Toxoplasma gondii TGGT1_219310 (DnaK family protein)

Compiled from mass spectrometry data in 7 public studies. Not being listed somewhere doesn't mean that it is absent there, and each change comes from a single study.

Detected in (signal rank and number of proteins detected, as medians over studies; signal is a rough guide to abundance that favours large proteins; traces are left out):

tachyzoites	#86 of 4400 (3 studies, 85 to 110)
cultured cells	#120 of 2600 (1 study)

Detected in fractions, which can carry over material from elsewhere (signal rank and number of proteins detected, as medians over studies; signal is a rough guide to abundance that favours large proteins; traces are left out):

tachyzoites, secreted proteins	#120 of 610 (1 study)
tachyzoites, vesicle-depleted supernatant	#150 of 510 (1 study)

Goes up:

Toxoplasma gondii infection vs uninfected, in cultured human cells: quantified only in infected (n=6)

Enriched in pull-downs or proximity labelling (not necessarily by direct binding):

SDHB-HA pull-down vs QCR2-HA pull-down, in anti-HA immunoprecipitations from Toxoplasma gondii tachyzoites: 3x (n=4)